Bacillus subtilis rpsH Small ribosomal subunit protein uS8

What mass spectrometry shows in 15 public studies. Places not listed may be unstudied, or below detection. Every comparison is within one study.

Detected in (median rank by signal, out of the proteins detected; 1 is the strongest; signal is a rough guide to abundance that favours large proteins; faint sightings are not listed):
  cultured cells | no. 84 of 1600 (9 studies, middle half 24 to 170)
  spores and germinating cells | no. 150 of 1500 (1 study)
  pellicle biofilm | no. 200 of 2500 (1 study)
  spores | no. 220 of 1500 (2 studies, 160 to 290)

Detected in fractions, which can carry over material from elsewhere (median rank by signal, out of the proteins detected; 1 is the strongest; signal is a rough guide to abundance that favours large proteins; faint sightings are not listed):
  cultured cells, soluble fraction | no. 51 of 1700 (1 study)
  cultured cells, cytosol | no. 64 of 930 (2 studies, 31 to 97)

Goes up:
  Bacillus subtilis strain 168 (KM0) cells grown in mineral salt medium | 75 g/L surfactin (10 min) vs untreated | 1.6x (n=3)

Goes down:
  Bacillus subtilis PY79 wild-type cells | 3% ethanol (60 min) vs untreated | 2.4x (n=3)
  Bacillus subtilis PY79 cells with clean deletion of rsbRA-rsbS and all other stressosome components | 3% ethanol (60 min) vs untreated, in stressosome deletion strain | 1.9x (n=3)
  Bacillus subtilis cultures grown in LB medium at 37 °C | 30 min at 54 °C vs before heat shock, wild type | 1.7x (n=3)
  Bacillus subtilis cultures grown in LB medium at 37 °C | 60 min at 54 °C vs before heat shock, wild type | 1.9x (n=3)
  Bacillus subtilis cultures grown in LB medium at 37 °C | 60 min at 54 °C vs before heat shock, ymcA deletion | 1.9x (n=3)
  Bacillus subtilis 168 cells grown in LB | transition phase vs late exponential phase, wild type | 2.1x (n=4)